Title: BT_2997 (DUF4136 domain-containing protein), Bacteroides thetaiotaomicron

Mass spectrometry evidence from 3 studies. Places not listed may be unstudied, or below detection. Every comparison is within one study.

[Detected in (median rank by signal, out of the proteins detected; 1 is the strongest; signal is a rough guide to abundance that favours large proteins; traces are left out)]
cultured cells; no. 1400 of 2000 (2 studies, 1200 to 1600)

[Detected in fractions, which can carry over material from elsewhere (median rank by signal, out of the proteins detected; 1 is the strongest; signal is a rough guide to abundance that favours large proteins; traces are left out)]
cultured cells, membranes; no. 660 of 3200 (1 study)

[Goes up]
Bacteroides thetaiotaomicron VPI-5482 cultures in minimal medium; egg-white protein vs glucose as sole carbon source: 2.2x (n=3)
Bacteroides thetaiotaomicron VPI-5482 cultures in minimal medium; egg-white protein vs yeast protein as sole carbon source: 2.1x (n=4)